**Tc00.1047053507681.150 – 40S ribosomal protein S24 in Trypanosoma cruzi**

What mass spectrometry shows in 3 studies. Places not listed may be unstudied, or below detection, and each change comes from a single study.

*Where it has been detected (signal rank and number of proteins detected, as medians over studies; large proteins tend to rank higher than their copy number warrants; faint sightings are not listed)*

  cultured cells	no. 35 of 1900 (1 study)
  epimastigotes	no. 360 of 7500 (1 study)
  amastigotes	no. 300 of 4700 (1 study)
  cultured cells	no. 470 of 2600 (2 studies, 30 to 910)
  trypomastigotes	no. 810 of 3400 (1 study)
  cultured cells (Trypanosoma cruzi with Rattus norvegicus)	no. 1800 of 3100 (1 study)

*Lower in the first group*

  Trypanosoma cruzi Sylvio X10 metacyclic trypomastigotes purified from culture vs Trypanosoma cruzi Sylvio X10 epimastigotes from axenic culture | metacyclic trypomastigotes vs epimastigotes | 4.3× (n=4)
  Trypanosoma cruzi Sylvio X10 amastigotes purified from infected H9-C2 cardiomyocyte cultures vs Trypanosoma cruzi Sylvio X10 epimastigotes from axenic culture | amastigotes vs epimastigotes | 3.4× (n=4)
  Trypanosoma cruzi Sylvio X10 cell culture-derived trypomastigotes from infected H9-C2 cardiomyocyte cultures vs Trypanosoma cruzi Sylvio X10 epimastigotes from axenic culture | cell-derived trypomastigotes vs epimastigotes | 1.5× (n=4)